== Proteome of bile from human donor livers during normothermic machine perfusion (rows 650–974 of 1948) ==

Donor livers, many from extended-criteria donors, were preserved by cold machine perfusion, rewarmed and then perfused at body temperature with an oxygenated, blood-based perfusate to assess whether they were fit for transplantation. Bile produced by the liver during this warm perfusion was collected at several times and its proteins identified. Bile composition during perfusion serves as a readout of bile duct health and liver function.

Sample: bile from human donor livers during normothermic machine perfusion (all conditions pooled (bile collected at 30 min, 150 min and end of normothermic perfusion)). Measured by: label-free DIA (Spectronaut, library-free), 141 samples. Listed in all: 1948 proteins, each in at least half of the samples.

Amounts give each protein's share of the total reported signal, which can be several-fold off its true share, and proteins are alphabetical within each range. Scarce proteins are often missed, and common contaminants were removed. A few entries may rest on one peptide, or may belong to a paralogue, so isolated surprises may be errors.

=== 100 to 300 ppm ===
- Beta-centractin (ACTR1B)
- Aldo-keto reductase family 1 member D1 (AKR1D1)
- Alpha-aminoadipic semialdehyde dehydrogenase (ALDH7A1)
- Annexin A3 (ANXA3)
- Apolipoprotein M (APOM)
- DCC-interacting protein 13-beta (APPL2)
- Coatomer subunit delta (ARCN1)
- Bifunctional purine biosynthesis protein ATIC (ATIC)
- Attractin (ATRN)
- Gamma-butyrobetaine dioxygenase (BBOX1)
- Complement C1q subcomponent subunit A (C1QA)
- F-actin-capping protein subunit alpha-2 (CAPZA2)
- T-complex protein 1 subunit delta (CCT4)
- T-complex protein 1 subunit eta (CCT7)
- Scavenger receptor cysteine-rich type 1 protein M130 (CD163)
- Coronin-1C (CORO1C)
- Carboxypeptidase Q (CPQ)
- Di-N-acetylchitobiase (CTBS)
- Aspartyl aminopeptidase (DNPEP)
- Thymidylate kinase (DTYMK)
- Delta(3,5)-Delta(2,4)-dienoyl-CoA isomerase, mitochondrial (ECH1)
- EH domain-containing protein 1 (EHD1)
- Eukaryotic initiation factor 4A-II (EIF4A2)
- Low affinity immunoglobulin gamma Fc region receptor III-A (FCGR3A)
- Ficolin-3 (FCN3)
- Flotillin-1 (FLOT1)
- Flotillin-2 (FLOT2)
- Lysosomal alpha-glucosidase (GAA)
- Golgi apparatus protein 1 (GLG1)
- GDP-mannose 4,6 dehydratase (GMDS)
- Aspartate aminotransferase, mitochondrial (GOT2)
- Phospholipid hydroperoxide glutathione peroxidase GPX4 (GPX4)
- Glutathione S-transferase Mu 5 (GSTM5)
- Histone H1.2 (H1-2)
- Histidine ammonia-lyase (HAL)
- Hemoglobin subunit gamma-2 (HBG2)
- Heme-binding protein 1 (HEBP1)
- Hexokinase-1 (HK1)
- Heterogeneous nuclear ribonucleoproteins C1/C2 (HNRNPC)
- Immunoglobulin kappa variable 1-8 (IGKV1-8)
- Integrin beta-1 (ITGB1)
- Apolipoprotein(a) (LPA)
- Malate dehydrogenase, mitochondrial (MDH2)
- Interstitial collagenase (MMP1)
- Neutrophil collagenase (MMP8)
- Myeloid-derived growth factor (MYDGF)
- N-acetylneuraminate-9-phosphate synthase (NANS)
- Proliferation-associated protein 2G4 (PA2G4)
- Phosphopentomutase (PGM2)
- Inorganic pyrophosphatase 2, mitochondrial (PPA2)
- Serine/threonine-protein phosphatase PP1-alpha catalytic subunit (PPP1CA)
- cAMP-dependent protein kinase type II-beta regulatory subunit (PRKAR2B)
- Vitamin K-dependent protein S (PROS1)
- Ribose-phosphate pyrophosphokinase 1 (PRPS1)
- Proteasome subunit beta type-3 (PSMB3)
- Proteasome subunit beta type-6 (PSMB6)
- Receptor-type tyrosine-protein phosphatase F (PTPRF)
- Sulfhydryl oxidase 1 (QSOX1)
- Ras-related protein Rap-1A (RAP1A)
- Receptor expression-enhancing protein 5 (REEP5)
- RNA-binding protein RO60 (RO60)
- Small ribosomal subunit protein uS8 (RPS15A)
- Small ribosomal subunit protein uS10 (RPS20)
- Small ribosomal subunit protein eS25 (RPS25)
- RuvB-like 2 (RUVBL2)
- Serum amyloid A-1 protein (SAA1)
- Septin-11 (SEPTIN11)
- Serpin A11 (SERPINA11)
- Serpin B6 (SERPINB6)
- Spectrin alpha chain, erythrocytic 1 (SPTA1)
- Hsc70-interacting protein (ST13)
- Metalloreductase STEAP3 (STEAP3)
- Talin-1 (TLN1)
- Transmembrane emp24 domain-containing protein 9 (TMED9)
- Voltage-gated monoatomic cation channel TMEM109 (TMEM109)
- Tripeptidyl-peptidase 1 (TPP1)
- Trehalase (TREH)
- Tetraspanin-8 (TSPAN8)
- Ubiquitin-conjugating enzyme E2 K (UBE2K)
- Non-selective voltage-gated ion channel VDAC2 (VDAC2)
- X-ray repair cross-complementing protein 6 (XRCC6)

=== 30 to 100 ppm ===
- ATP-binding cassette sub-family B member 6 (ABCB6)
- ATP-binding cassette sub-family G member 8 (ABCG8)
- Acetyl-CoA acetyltransferase, mitochondrial (ACAT1)
- Angiotensin-converting enzyme 2 (ACE2)
- Acyl-coenzyme A thioesterase 1 (ACOT1)
- Long-chain-fatty-acid--CoA ligase 1 (ACSL1)
- Acyl-coenzyme A synthetase ACSM3, mitochondrial (ACSM3)
- Adhesion G-protein coupled receptor G6 (ADGRG6)
- S-adenosylhomocysteine hydrolase-like protein 1 (AHCYL1)
- Neuroblast differentiation-associated protein AHNAK (AHNAK)
- Aldehyde dehydrogenase family 16 member A1 (ALDH16A1)
- Ankyrin-1 (ANK1)
- Ankyrin-3 (ANK3)
- Annexin A7 (ANXA7)
- AP-2 complex subunit beta (AP2B1)
- AP-2 complex subunit mu (AP2M1)
- AP-2 complex subunit sigma (AP2S1)
- Apolipoprotein D (APOD)
- ADP-ribosylation factor 6 (ARF6)
- PRA1 family protein 3 (ARL6IP5)
- Actin-related protein 2/3 complex subunit 5 (ARPC5)
- Sodium/potassium-transporting ATPase subunit beta-1 (ATP1B1)
- ATP synthase F(1) complex subunit gamma, mitochondrial (ATP5F1C)
- ATP synthase peripheral stalk subunit b, mitochondrial (ATP5PB)
- V-type proton ATPase catalytic subunit A (ATP6V1A)
- Bleomycin hydrolase (BLMH)
- Biliverdin reductase A (BLVRA)
- 3'(2'),5'-bisphosphate nucleotidase 1 (BPNT1)
- Bone marrow stromal antigen 2 (BST2)
- Uncharacterized protein C10orf67, mitochondrial (C10orf67)
- Cullin-associated NEDD8-dissociated protein 1 (CAND1)
- Calpain-2 catalytic subunit (CAPN2)
- Calpain-5 (CAPN5)
- T-complex protein 1 subunit epsilon (CCT5)
- T-complex protein 1 subunit zeta (CCT6A)
- Cell surface hyaluronidase CEMIP2 (CEMIP2)
- Chitinase-3-like protein 1 (CHI3L1)
- Coatomer subunit alpha (COPA)
- Coatomer subunit beta (COPB1)
- Coatomer subunit beta' (COPB2)
- Coatomer subunit gamma-1 (COPG1)
- Coactosin-like protein (COTL1)
- Carboxypeptidase N catalytic chain (CPN1)
- Carboxypeptidase N subunit 2 (CPN2)
- Casein kinase I isoform alpha (CSNK1A1)
- Cystatin-B (CSTB)
- Catenin alpha-1 (CTNNA1)
- Dipeptidyl peptidase 1 (CTSC)
- Cathepsin S (CTSS)
- Cullin-3 (CUL3)
- NADH-cytochrome b5 reductase 3 (CYB5R3)
- Death-associated protein kinase 1 (DAPK1)
- DNA damage-binding protein 1 (DDB1)
- Dolichyl-diphosphooligosaccharide--protein glycosyltransferase 48 kDa subunit (DDOST)
- Deoxyribose-phosphate aldolase (DERA)
- Dihydrolipoyllysine-residue succinyltransferase component of 2-oxoglutarate dehydrogenase complex, mitochondrial (DLST)
- Dynamin-2 (DNM2)
- 5-hydroxymethyl-dUMP N-hydrolase (DNPH1)
- Dipeptidyl peptidase 3 (DPP3)
- Desmoplakin (DSP)
- Dynein light chain 1, cytoplasmic (DYNLL1)
- Dynein light chain 2, cytoplasmic (DYNLL2)
- Putative elongation factor 1-delta-like protein (EEF1DP3)
- EH domain-containing protein 2 (EHD2)
- EH domain-containing protein 4 (EHD4)
- Eukaryotic translation initiation factor 2 subunit 1 (EIF2S1)
- Neutrophil elastase (ELANE)
- Ectonucleoside triphosphate diphosphohydrolase 8 (ENTPD8)
- Protein 4.1 (EPB41)
- Protein 4.2 (EPB42)
- Epidermal growth factor receptor kinase substrate 8 (EPS8)
- Coagulation factor XI (F11)
- Coagulation factor XIII A chain (F13A1)
- Coagulation factor V (F5)
- Fatty acid-binding protein, heart (FABP3)
- Fatty acid-binding protein 5 (FABP5)
- Fumarate hydratase, mitochondrial (FH)
- Peptidyl-prolyl cis-trans isomerase FKBP1A (FKBP1A)
- Peptidyl-prolyl cis-trans isomerase FKBP4 (FKBP4)
- Fructosamine-3-kinase (FN3K)
- Glutamate carboxypeptidase 2 (FOLH1)
- Glucose-6-phosphate 1-dehydrogenase (G6PD)
- UDP-glucose 4-epimerase (GALE)
- Guanidinoacetate N-methyltransferase (GAMT)
- GTP cyclohydrolase 1 feedback regulatory protein (GCHFR)
- GDP-L-fucose synthase (GFUS)
- Guanine nucleotide-binding protein subunit alpha-11 (GNA11)
- Guanine nucleotide-binding protein G(I)/G(S)/G(O) subunit gamma-12 (GNG12)
- Glucosamine-6-phosphate deaminase 1 (GNPDA1)
- Glypican-6 (GPC6)
- Glutathione peroxidase 1 (GPX1)
- Glutathione peroxidase 2 (GPX2)
- Glutathione peroxidase 3 (GPX3)
- Beta-glucuronidase (GUSB)
- Histone H2A type 2-B (H2AC21)
- Histone H2A type 1-B/E (H2AC4/H2AC25/H2AC6)
- Histone H2A.Z (H2AZ1/H2AZ2)
- Factor VII-activating protease (HABP2)
- Hemoglobin subunit zeta (HBZ)
- Beta-hexosaminidase subunit alpha (HEXA)
- Heterogeneous nuclear ribonucleoprotein H (HNRNPH1)
- Heterogeneous nuclear ribonucleoprotein L (HNRNPL)
- Heterogeneous nuclear ribonucleoprotein U-like protein 2 (HNRNPUL2)
- Estradiol 17-beta-dehydrogenase 11 (HSD17B11)
- Endoplasmic reticulum chaperone BiP (HSPA5)
- 60 kDa heat shock protein, mitochondrial (HSPD1)
- 10 kDa heat shock protein, mitochondrial (HSPE1)
- Probable non-functional immunoglobulin heavy variable 3-38 (IGHV3-38)
- Immunoglobulin heavy variable 3-72 (IGHV3-72)
- Immunoglobulin heavy variable 4-4 (IGHV4-4)
- Immunoglobulin kappa variable 1D-33 (IGKV1D-33/IGKV1-33)
- Immunoglobulin lambda variable 1-51 (IGLV1-51)
- Immunoglobulin lambda variable 2-8 (IGLV2-8)
- Immunoglobulin lambda variable 3-19 (IGLV3-19)
- Interleukin enhancer-binding factor 2 (ILF2)
- Insulin receptor (INSR)
- Ras GTPase-activating-like protein IQGAP1 (IQGAP1)
- Isochorismatase domain-containing protein 1 (ISOC1)
- Integrin alpha-1 (ITGA1)
- Junction plakoglobin (JUP)
- Importin subunit beta-1 (KPNB1)
- GTPase KRas (KRAS)
- Protein ERGIC-53 (LMAN1)
- Leukotriene A-4 hydrolase (LTA4H)
- Lactotransferrin (LTF)
- Lysophospholipase-like protein 1 (LYPLAL1)
- Mitogen-activated protein kinase 1 (MAPK1)
- S-adenosylmethionine synthase isoform type-2 (MAT2A)
- Malignant T-cell-amplified sequence 1 (MCTS1)
- Microsomal glutathione S-transferase 2 (MGST2)
- Malectin (MLEC)
- Myeloperoxidase (MPO)
- Mucin-6 (MUC6)
- Major vault protein (MVP)
- Myosin light polypeptide 6 (MYL6)
- Unconventional myosin-Ib (MYO1B)
- Alpha-soluble NSF attachment protein (NAPA)
- ATP-dependent (S)-NAD(P)H-hydrate dehydratase (NAXD)
- Na(+)/H(+) exchange regulatory cofactor NHE-RF1 (NHERF1)
- Nucleoside diphosphate kinase A (NME1)
- Non-POU domain-containing octamer-binding protein (NONO)
- Puromycin-sensitive aminopeptidase (NPEPPS)
- Nucleophosmin (NPM1)
- NAD(P)H dehydrogenase [quinone] 1 (NQO1)
- Ribosyldihydronicotinamide dehydrogenase [quinone] (NQO2)
- Pro-neuregulin-3, membrane-bound isoform (NRG3)
- Vesicle-fusing ATPase (NSF)
- Obg-like ATPase 1 (OLA1)
- Ubiquitin thioesterase OTUB1 (OTUB1)
- Polyadenylate-binding protein 1 (PABPC1)
- Protein kinase C and casein kinase substrate in neurons protein 3 (PACSIN3)
- Propionyl-CoA carboxylase beta chain, mitochondrial (PCCB)
- Prenylcysteine oxidase 1 (PCYOX1)
- Programmed cell death 6-interacting protein (PDCD6IP)
- Protein disulfide-isomerase A6 (PDIA6)
- Na(+)/H(+) exchange regulatory cofactor NHE-RF3 (PDZK1)
- 6-phosphogluconolactonase (PGLS)
- Prohibitin-2 (PHB2)
- Phosphatidylinositol transfer protein beta isoform (PITPNB)
- Serine/threonine-protein phosphatase PP1-beta catalytic subunit (PPP1CB)
- Serine/threonine-protein phosphatase PP1-gamma catalytic subunit (PPP1CC)
- Serine/threonine-protein phosphatase 2A catalytic subunit beta isoform (PPP2CB)
- Serine/threonine-protein phosphatase 5 (PPP5C)
- Thioredoxin-dependent peroxide reductase, mitochondrial (PRDX3)
- Protein arginine N-methyltransferase 1 (PRMT1)
- Pre-mRNA-processing-splicing factor 8 (PRPF8)
- Prostasin (PRSS8)
- Myeloblastin (PRTN3)
- Proteasome subunit alpha type-3 (PSMA3)
- Proteasome subunit beta type-5 (PSMB5)
- Proteasome subunit beta type-7 (PSMB7)
- Proteasome subunit beta type-8 (PSMB8)
- 26S proteasome regulatory subunit 4 (PSMC1)
- 26S proteasome regulatory subunit 7 (PSMC2)
- 26S proteasome non-ATPase regulatory subunit 12 (PSMD12)
- Proteasome activator complex subunit 2 (PSME2)
- Prostaglandin reductase 2 (PTGR2)
- Serine/threonine-protein phosphatase 2A activator (PTPA)
- Ras-related protein Rab-3D (RAB3D)
- Ras-related protein Rab-5C (RAB5C)
- Ras-related protein Rab-6A (RAB6A)
- Ras-related protein Ral-B (RALB)
- Retinoic acid receptor responder protein 2 (RARRES2)
- Aminopeptidase RNPEPL1 (RNPEPL1)
- Large ribosomal subunit protein eL14 (RPL14)
- Large ribosomal subunit protein uL14 (RPL23)
- Large ribosomal subunit protein eL27 (RPL27)
- Large ribosomal subunit protein eL30 (RPL30)
- Large ribosomal subunit protein eL33 (RPL35A)
- Large ribosomal subunit protein uL6 (RPL9)
- Dolichyl-diphosphooligosaccharide--protein glycosyltransferase subunit 1 (RPN1)
- Small ribosomal subunit protein eS12 (RPS12)
- Small ribosomal subunit protein eS6 (RPS6)
- Reticulon-4 receptor-like 2 (RTN4RL2)
- Protein S100-A10 (S100A10)
- Protein S100-A4 (S100A4)
- Serum amyloid A-2 protein (SAA2)
- Serine--tRNA ligase, cytoplasmic (SARS1)
- Syndecan-4 (SDC4)
- Selenide, water dikinase 2 (SEPHS2)
- Septin-9 (SEPTIN9)
- Plasminogen activator inhibitor 1 (SERPINE1)
- Serine hydroxymethyltransferase, mitochondrial (SHMT2)
- Tyrosine-protein phosphatase non-receptor type substrate 1 (SIRPA)
- ADP/ATP translocase 3 (SLC25A6)
- Sodium/glucose cotransporter 1 (SLC5A1)
- Staphylococcal nuclease domain-containing protein 1 (SND1)
- Small nuclear ribonucleoprotein Sm D1 (SNRPD1)
- Small nuclear ribonucleoprotein Sm D2 (SNRPD2)
- Small nuclear ribonucleoprotein E (SNRPE)
- Sepiapterin reductase (SPR)
- Proto-oncogene tyrosine-protein kinase Src (SRC)
- Serine/arginine-rich splicing factor 1 (SRSF1)
- START domain-containing protein 10 (STARD10)
- Activated RNA polymerase II transcriptional coactivator p15 (SUB1)
- Synaptogyrin-2 (SYNGR2)
- Transgelin (TAGLN)
- Threonine--tRNA ligase 1, cytoplasmic (TARS1)
- T-complex protein 1 subunit alpha (TCP1)
- Very-long-chain enoyl-CoA reductase (TECR)
- Transmembrane 9 superfamily member 2 (TM9SF2)
- Sigma intracellular receptor 2 (TMEM97)
- Tropomyosin alpha-3 chain (TPM3)
- Tropomyosin alpha-4 chain (TPM4)
- Thiopurine S-methyltransferase (TPMT)
- Transformer-2 protein homolog beta (TRA2B)
- Translin (TSN)
- Thiosulfate sulfurtransferase (TST)
- Tetratricopeptide repeat protein 38 (TTC38)
- Tubulin alpha-4A chain (TUBA4A)
- UDP-glucose:glycoprotein glucosyltransferase 1 (UGGT1)
- Uroporphyrinogen decarboxylase (UROD)
- Ubiquitin carboxyl-terminal hydrolase 14 (USP14)
- Ubiquitin carboxyl-terminal hydrolase 5 (USP5)
- Synaptic vesicle membrane protein VAT-1 homolog (VAT1)
- Non-selective voltage-gated ion channel VDAC3 (VDAC3)
- Villin-1 (VIL1)
- Vacuolar protein sorting-associated protein 29 (VPS29)
- Vacuolar protein sorting-associated protein 35 (VPS35)
- V-set and immunoglobulin domain-containing protein 4 (VSIG4)
- von Willebrand factor (VWF)
- Tryptophan--tRNA ligase, cytoplasmic (WARS1)
- 14-3-3 protein eta (YWHAH)
- 14-3-3 protein theta (YWHAQ)